Title: Dmel\CG1907 (Mitochondrial 2-oxoglutarate/malate carrier protein) in Drosophila melanogaster

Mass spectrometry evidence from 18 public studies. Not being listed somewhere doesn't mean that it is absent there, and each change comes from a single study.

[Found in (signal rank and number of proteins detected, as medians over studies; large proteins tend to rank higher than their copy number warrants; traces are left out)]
prepupa — #370 of 6900 (1 study)
head — #380 of 5300 (3 studies, 120 to 530)
whole body — #500 of 4300 (2 studies, 450 to 550)
midgut — #340 of 1400 (3 studies, 300 to 530)
larva — #640 of 5100 (2 studies, 510 to 780)
female reproductive tract — #430 of 1700 (1 study)
male accessory gland — #590 of 1500 (1 study)
flight muscle — #820 of 2200 (1 study)
testis — #1800 of 5700 (1 study)
S2R+ cells — #2500 of 4200 (1 study)

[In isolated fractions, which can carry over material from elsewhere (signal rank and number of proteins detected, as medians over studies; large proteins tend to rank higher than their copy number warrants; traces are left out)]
Kc167 cells, nucleus — #300 of 3600 (1 study)
brain, mitochondria — #400 of 2000 (1 study)
L2-4 cells, final pellet — #620 of 3300 (1 study)
L2-4 cells, membranes — #900 of 3900 (1 study)
S2 cells, lipid droplets — #1100 of 4100 (1 study)

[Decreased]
salm knockdown vs wild type, in indirect flight muscles of adult Drosophila melanogaster: 1.8x (n=2)

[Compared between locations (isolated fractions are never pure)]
jump muscle vs flight muscle, in Drosophila melanogaster: 3x lower (n=2)